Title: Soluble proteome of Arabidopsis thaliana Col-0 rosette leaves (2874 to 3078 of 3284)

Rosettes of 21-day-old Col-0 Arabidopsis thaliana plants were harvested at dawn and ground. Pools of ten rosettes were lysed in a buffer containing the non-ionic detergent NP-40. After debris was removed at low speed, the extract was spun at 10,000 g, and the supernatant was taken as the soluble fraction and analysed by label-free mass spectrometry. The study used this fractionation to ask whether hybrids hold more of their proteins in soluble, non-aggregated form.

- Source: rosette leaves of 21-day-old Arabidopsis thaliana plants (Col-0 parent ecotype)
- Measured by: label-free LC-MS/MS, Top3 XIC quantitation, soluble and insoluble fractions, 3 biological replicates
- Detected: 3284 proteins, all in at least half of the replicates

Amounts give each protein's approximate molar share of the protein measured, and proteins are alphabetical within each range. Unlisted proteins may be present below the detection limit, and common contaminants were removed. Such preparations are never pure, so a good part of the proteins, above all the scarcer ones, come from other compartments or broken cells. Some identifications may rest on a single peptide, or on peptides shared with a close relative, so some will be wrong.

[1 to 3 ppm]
- 3BETAHSD/D1, 3beta-hydroxysteroid-dehydrogenase/decarboxylase isoform 1 [known location: endoplasmic reticulum]
- AAE17, Probable acyl-activating enzyme 17, peroxisomal [known location: peroxisome]
- AATP1, ADP,ATP carrier protein 1, chloroplastic [known location: plastid and chloroplast]
- ABCB20, ABC transporter B family member 20 [known location: membrane]
- ABCB27, ABC transporter B family member 27 [known location: vacuole]
- ACA10, Calcium-transporting ATPase 10, plasma membrane-type [known location: membrane]
- ACA11, Putative calcium-transporting ATPase 11, plasma membrane-type [known location: membrane]
- ACP1, Acyl carrier protein 1, chloroplastic [known location: plastid and chloroplast]
- ADF1, Actin-depolymerizing factor 1 [known location: cytoplasm and cytoskeleton]
- AKRP, Ankyrin repeat domain-containing protein, chloroplastic [known location: plastid and chloroplast]
- AL3, PHD finger protein ALFIN-LIKE 3 [known location: nucleus]
- ALY2, THO complex subunit 4B [known location: nucleus and nucleoplasm]
- ALY3, THO complex subunit 4C [known location: nucleus and nucleoplasm]
- AMPD, AMP deaminase [known location: membrane and microsome membrane]
- AOP2, Probable inactive 2-oxoglutarate-dependent dioxygenase AOP2
- APK2, Adenylyl-sulfate kinase 2, chloroplastic [known location: plastid and chloroplast]
- ARASP, Membrane metalloprotease ARASP, chloroplastic [known location: plastid and chloroplast]
- ARID3, AT-rich interactive domain-containing protein 3 [known location: nucleus]
- At1g07360, Zinc finger CCCH domain-containing protein 4
- At1g08160, Uncharacterized protein At1g08160 [known location: membrane]
- At1g18250, Thaumatin-like protein
- At1g19450, Sugar transporter ERD6-like 4 [known location: membrane]
- At1g22430, Alcohol dehydrogenase-like 1 [known location: cytoplasm]
- At1g64760, Glucan endo-1,3-beta-glucosidase 8 [known location: secreted and cell wall]
- At1g67900, BTB/POZ domain-containing protein At1g67900
- At1g74320, Probable choline kinase 2
- At2g02160, Zinc finger CCCH domain-containing protein 17
- At2g29310, Tropinone reductase homolog At2g29310
- At3g04760, Pentatricopeptide repeat-containing protein At3g04760, chloroplastic [known location: plastid and chloroplast]
- At3g06530, Uncharacterized protein At3g06530 [known location: nucleus and nucleolus]
- At3g14220, GDSL esterase/lipase At3g14220 [known location: secreted]
- At3g19950, E3 ubiquitin-protein ligase RING1-like
- At3g52155, Uncharacterized protein At3g52155, chloroplastic [known location: plastid and chloroplast]
- At4g08350, Putative transcription elongation factor SPT5 homolog 1 [known location: nucleus]
- At4g09580, Uncharacterized membrane protein At4g09580 [known location: membrane]
- At4g18970, GDSL esterase/lipase At4g18970 [known location: secreted]
- At5g16150, Plastidic glucose transporter 4 [known location: plastid and chloroplast]
- At5g18800, NADH dehydrogenase [ubiquinone] 1 alpha subcomplex subunit 8-B [known location: mitochondrion]
- At5g38670, F-box/kelch-repeat protein At5g38670
- At5g65370, Putative clathrin assembly protein At5g65370 [known location: membrane and clathrin-coated pit]
- AUXI1, Auxilin-related protein 1 [known location: cell membrane and Golgi]
- BGAL10, Beta-galactosidase 10 [known location: secreted and extracellular space]
- BHLH155, Transcription factor bHLH155 [known location: nucleus]
- BSL3, Serine/threonine-protein phosphatase BSL3 [known location: nucleus]
- C/VIF1, Cell wall / vacuolar inhibitor of fructosidase 1 [known location: vacuole]
- CB5-A, Cytochrome b5 isoform A [known location: plastid and chloroplast]
- CCB2, Protein COFACTOR ASSEMBLY OF COMPLEX C SUBUNIT B CCB2, chloroplastic [known location: plastid and chloroplast]
- CER1, Very-long-chain aldehyde decarbonylase CER1 [known location: endoplasmic reticulum]
- CFM3A, CRM-domain containing factor CFM3A, chloroplastic/mitochondrial [known location: plastid and chloroplast]
- CID11, Polyadenylate-binding protein-interacting protein 11 [known location: nucleus]
- CID3, Polyadenylate-binding protein-interacting protein 3
- COX6B-2, Cytochrome c oxidase subunit 6b-2 [known location: mitochondrion]
- CPSF160, Cleavage and polyadenylation specificity factor subunit 1 [known location: nucleus]
- CRR7, Protein CHLORORESPIRATORY REDUCTION 7, chloroplastic [known location: plastid and chloroplast]
- CRTISO, Prolycopene isomerase, chloroplastic [known location: plastid and chloroplast]
- CTPA3, Carboxyl-terminal-processing peptidase 3, chloroplastic [known location: plastid and chloroplast]
- CYP82C3, Cytochrome P450 82C3 [known location: membrane]
- DEX1, Protein DEFECTIVE IN EXINE FORMATION 1 [known location: cell membrane]
- DJ1D, Protein DJ-1 homolog D
- DOT2, SART-1 family protein DOT2 [known location: nucleus]
- ELC, Protein ELC [known location: early endosome and late endosome]
- FIB2, rRNA 2'-O-methyltransferase fibrillarin 2 [known location: nucleus and nucleolus]
- FIP37, FKBP12-interacting protein of 37 kDa [known location: nucleus and nucleoplasm]
- FKBP17-1, Peptidyl-prolyl cis-trans isomerase FKBP17-1, chloroplastic [known location: plastid and chloroplast]
- FKBP20-2, Peptidyl-prolyl cis-trans isomerase FKBP20-2, chloroplastic [known location: plastid and chloroplast]
- FKBP53, Peptidyl-prolyl cis-trans isomerase FKBP53 [known location: nucleus]
- FUC1, Alpha-L-fucosidase 1 [known location: secreted and extracellular space]
- GEM, GLABRA2 expression modulator
- GHR1, LRR receptor-like serine/threonine-protein kinase GHR1 [known location: cell membrane]
- GPP1, (DL)-glycerol-3-phosphatase 1, mitochondrial [known location: mitochondrion]
- GRP3S, Glycine-rich protein 3 short isoform [known location: secreted and extracellular space]
- HIPL1, HIPL1 protein [known location: cell membrane]
- HISN7, Bifunctional phosphatase IMPL2, chloroplastic [known location: plastid and chloroplast]
- ITPK4, Inositol 1,3,4-trisphosphate 5/6-kinase 4
- KDSB, 3-deoxy-manno-octulosonate cytidylyltransferase, mitochondrial [known location: mitochondrion]
- KEU, SNARE-interacting protein KEULE [known location: cytoplasm and membrane]
- LEA14, Probable desiccation-related protein LEA14
- LPR2, Multicopper oxidase LPR2 [known location: endoplasmic reticulum]
- LRX3, Leucine-rich repeat extensin-like protein 3 [known location: secreted and cell wall]
- LSM3B, Sm-like protein LSM3B [known location: cytoplasm and nucleus]
- LTP10, Non-specific lipid-transfer protein 10
- M3KE1, MAP3K epsilon protein kinase 1 [known location: cytoplasm and cytoskeleton]
- MDAR4, Monodehydroascorbate reductase 4, peroxisomal [known location: peroxisome]
- MED19A, Mediator of RNA polymerase II transcription subunit 19a [known location: nucleus]
- MED26C, Probable mediator of RNA polymerase II transcription subunit 26c [known location: nucleus]
- MIA40, Mitochondrial intermembrane space import and assembly protein 40 homolog [known location: mitochondrion and peroxisome]
- MOCS2, Molybdopterin synthase catalytic subunit [known location: cytoplasm]
- MPK6, Mitogen-activated protein kinase 6 [known location: cytoplasm and nucleus]
- NAA10, N-terminal acetyltransferase A complex catalytic subunit NAA10
- NDK4, Nucleoside diphosphate kinase IV, chloroplastic/mitochondrial [known location: plastid and chloroplast]
- NLP2, Deaminated glutathione amidase, chloroplastic/cytosolic [known location: plastid and chloroplast]
- NOI4, Protein NOI4
- NUDT14, Nudix hydrolase 14, chloroplastic [known location: plastid and chloroplast]
- NUDT16, Nudix hydrolase 16, mitochondrial [known location: mitochondrion]
- NUDT20, Nudix hydrolase 20, chloroplastic [known location: plastid and chloroplast]
- NUDT23, Nudix hydrolase 23, chloroplastic [known location: plastid and chloroplast]
- NUP62, Nuclear pore complex protein NUP62 [known location: nucleus and nuclear pore complex]
- NUP85, Nuclear pore complex protein NUP85 [known location: nucleus and nuclear pore complex]
- P2, NADP-dependent alkenal double bond reductase P2
- PAE5, Pectin acetylesterase 5 [known location: secreted and cell wall]
- PAGR, Protein PECTIC ARABINOGALACTAN SYNTHESIS-RELATED [known location: Golgi]
- PAHX, Phytanoyl-CoA dioxygenase
- PAO5, Probable polyamine oxidase 5 [known location: cytoplasm]
- PAS2, Very-long-chain (3R)-3-hydroxyacyl-CoA dehydratase PASTICCINO 2 [known location: endoplasmic reticulum and cytoplasm]
- PCR1, Protein PLANT CADMIUM RESISTANCE 1 [known location: cell membrane]
- PER50, Peroxidase 50 [known location: secreted]
- PGL2, Probable 6-phosphogluconolactonase 2 [known location: cytoplasm and cytosol]
- PLDGAMMA1, Phospholipase D gamma 1 [known location: cytoplasm and membrane]
- PLP2, Patatin-like protein 2 [known location: cytoplasm]
- PME51, Probable pectinesterase/pectinesterase inhibitor 51 [known location: secreted and cell wall]
- PME61, Probable pectinesterase/pectinesterase inhibitor 61 [known location: membrane]
- PNM1, Small ribosomal subunit protein mL104 (rPPR9) [known location: mitochondrion and nucleus]
- PPR336, Small ribosomal subunit protein mS86 (rPPR1) [known location: mitochondrion]
- PRDA1, Protein PEP-RELATED DEVELOPMENT ARRESTED 1, chloroplastic [known location: plastid and chloroplast]
- PRP31, U4/U6 small nuclear ribonucleoprotein Prp31 homolog [known location: nucleus and cajal body]
- psaD1, Photosystem I reaction center subunit II-1, chloroplastic [known location: plastid and chloroplast]
- PTI11, PTI1-like tyrosine-protein kinase 1 [known location: cell membrane]
- PUX1, Plant UBX domain-containing protein 1 [known location: cytoplasm]
- PVA41, Vesicle-associated protein 4-1
- PXN, Peroxisomal nicotinamide adenine dinucleotide carrier [known location: glyoxysome membrane]
- RABF1, Ras-related protein RABF1 [known location: early endosome membrane and endosome membrane]
- RAD23A, Probable ubiquitin receptor RAD23a [known location: nucleus and cytoplasm]
- RGLG1, E3 ubiquitin-protein ligase RGLG1 [known location: cell membrane and nucleus]
- RGTB1, Geranylgeranyl transferase type-2 subunit beta 1
- RH40, DEAD-box ATP-dependent RNA helicase 40 [known location: nucleus]
- RH50, DEAD-box ATP-dependent RNA helicase 50
- RIBA3, Monofunctional riboflavin biosynthesis protein RIBA 3, chloroplastic [known location: plastid and chloroplast]
- RLP51, Receptor-like protein 51 [known location: cell membrane]
- RPL17B, Large ribosomal subunit protein uL22y
- RPL21M, Large ribosomal subunit protein bL21m [known location: mitochondrion]
- RPP8, Disease resistance protein RPP8 [known location: cell membrane]
- RPS15D, Small ribosomal subunit protein uS19x [known location: cytoplasm]
- RPS17B, Small ribosomal subunit protein eS17y
- RPT2, Root phototropism protein 2
- RPT6B, 26S proteasome regulatory subunit 8 homolog B [known location: cytoplasm and nucleus]
- RSZ22A, Serine/arginine-rich splicing factor RSZ22A [known location: nucleus]
- RTNLB4, Reticulon-like protein B4 [known location: endoplasmic reticulum]
- SAC4, Phosphoinositide phosphatase SAC4 [known location: vacuole]
- SAC9, Probable phosphoinositide phosphatase SAC9
- SAD2, Importin beta-like SAD2 [known location: cytoplasm and nucleus]
- SAT2, Serine acetyltransferase 2 [known location: cytoplasm]
- SCL30, Serine/arginine-rich SC35-like splicing factor SCL30 [known location: nucleus]
- SEC61G3, Protein transport protein Sec61 subunit gamma-3 [known location: endoplasmic reticulum]
- SIS8, Probable serine/threonine-protein kinase SIS8 [known location: nucleus]
- SK2, Shikimate kinase 2, chloroplastic [known location: plastid and chloroplast]
- SOBIR1, Leucine-rich repeat receptor-like serine/threonine/tyrosine-protein kinase SOBIR1 [known location: cell membrane]
- SPS3, Solanesyl diphosphate synthase 3, chloroplastic/mitochondrial [known location: plastid and chloroplast]
- SRP9, Signal recognition particle 9 kDa protein [known location: cytoplasm]
- SSL10, Protein STRICTOSIDINE SYNTHASE-LIKE 10 [known location: vacuole]
- STL2P, SEC12-like protein 2 [known location: endoplasmic reticulum and Golgi]
- SWA1, Protein SLOW WALKER 1 [known location: nucleus and nucleolus]
- SWI3D, SWI/SNF complex subunit SWI3D [known location: nucleus]
- SYP51, Syntaxin-51 [known location: Golgi and prevacuolar compartment membrane]
- TAF15B, Transcription initiation factor TFIID subunit 15b [known location: nucleus]
- THO5B, THO complex subunit 5B [known location: nucleus]
- TIC, Protein TIME FOR COFFEE [known location: nucleus]
- TIC22L, Protein TIC 22-like, chloroplastic [known location: plastid and chloroplast]
- TK1B, Thymidine kinase b [known location: cytoplasm]
- TOR1, Microtubule-associated protein TORTIFOLIA1 [known location: cytoplasm and cytoskeleton]
- TPK1, Thiamine pyrophosphokinase 1 [known location: cytoplasm and cytosol]
- TRX1, Thioredoxin H1 [known location: cytoplasm]
- TTM3, Triphosphate tunnel metalloenzyme 3 [known location: nucleus]
- U2AF35B, Splicing factor U2af small subunit B [known location: nucleus]
- UBC13, Ubiquitin-conjugating enzyme E2 13
- UBP1A, Oligouridylate-binding protein 1A [known location: nucleus]
- UBP24, Ubiquitin carboxyl-terminal hydrolase 24
- UEV1A, Ubiquitin-conjugating enzyme E2 variant 1A
- UEV1B, Ubiquitin-conjugating enzyme E2 variant 1B
- UGT73B1, UDP-glycosyltransferase 73B1
- UGT73C5, UDP-glycosyltransferase 73C5 [known location: membrane]
- UGT76C2, UDP-glycosyltransferase 76C2
- UGT92A1, UDP-glycosyltransferase 92A1
- UPF2, Regulator of nonsense transcripts UPF2 [known location: nucleus and nucleolus]
- UXS5, UDP-glucuronic acid decarboxylase 5 [known location: cytoplasm]
- VAMP713, Vesicle-associated membrane protein 713 [known location: vacuole and prevacuolar compartment membrane]
- VPS20.1, Vacuolar protein sorting-associated protein 20 homolog 1 [known location: endosome]
- VPS9A, Vacuolar protein sorting-associated protein 9A
- WAV2, Alpha/beta hydrolase domain-containing protein WAV2 [known location: cell membrane]
- XRN3, 5'-3' exoribonuclease 3 [known location: nucleus]
- YLMG1-1, YlmG homolog protein 1-1, chloroplastic [known location: plastid and chloroplast]

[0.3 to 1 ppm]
- AE7, Protein AE7 [known location: nucleus and cytoplasm]
- APS4, ATP sulfurylase 4, chloroplastic [known location: plastid and chloroplast]
- ARL8C, ADP-ribosylation factor-like protein 8c [known location: late endosome membrane and lysosome]
- At1g28600, GDSL esterase/lipase At1g28600 [known location: secreted]
- At2g38710, Uncharacterized protein At2g38710
- At2g39270, Probable adenylate kinase 6, chloroplastic [known location: plastid and chloroplast]
- BRR2C, DExH-box ATP-dependent RNA helicase DExH14 [known location: nucleus]
- CDC25, Dual specificity phosphatase Cdc25 [known location: nucleus]
- CPN60A2, Chaperonin 60 subunit alpha 2, chloroplastic [known location: plastid and chloroplast]
- CYP72A15, Cytochrome P450 72A15 [known location: membrane]
- DIR1, Putative lipid-transfer protein DIR1 [known location: secreted and extracellular space]
- ECA1, Calcium-transporting ATPase 1, endoplasmic reticulum-type [known location: endoplasmic reticulum]
- ERF1-2, Eukaryotic peptide chain release factor subunit 1-2 [known location: cytoplasm]
- HSP90-4, Heat shock protein 90-4 [known location: cytoplasm]
- IDN2, Protein INVOLVED IN DE NOVO 2
- KPHMT1, 3-methyl-2-oxobutanoate hydroxymethyltransferase 1, mitochondrial [known location: mitochondrion]
- MORF1, Multiple organellar RNA editing factor 1, mitochondrial [known location: mitochondrion]
- NPC1, Non-specific phospholipase C1 [known location: secreted]
- PP2AB2, Serine/threonine protein phosphatase 2A 55 kDa regulatory subunit B beta isoform
- PRA1E, PRA1 family protein E [known location: endosome membrane]
- RPL3B, Large ribosomal subunit protein uL3m [known location: mitochondrion]
- RPP2C, Large ribosomal subunit protein P2x
- TMK3, Receptor-like kinase TMK3 [known location: membrane]
- TOC132, Translocase of chloroplast 132, chloroplastic [known location: plastid and chloroplast]
- TPS8, Probable alpha,alpha-trehalose-phosphate synthase [UDP-forming] 8